## Schizosaccharomyces pombe SPAC2C4.12c (Putative tRNA 2'-phosphotransferase) [O14045]

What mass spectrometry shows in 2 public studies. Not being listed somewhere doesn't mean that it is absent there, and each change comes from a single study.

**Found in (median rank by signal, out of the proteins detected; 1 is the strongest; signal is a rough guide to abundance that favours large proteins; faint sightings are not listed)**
* cultured cells; no. 2300 of 3600 (1 study)

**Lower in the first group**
* phosphate-free medium for 8 h vs before starvation — Schizosaccharomyces pombe whole-cell lysates — 1.8-fold
* phosphate-free medium for 12 h vs before starvation — Schizosaccharomyces pombe whole-cell lysates — 2.2-fold
* phosphate-free medium for 24 h vs before starvation — Schizosaccharomyces pombe whole-cell lysates — 2.9-fold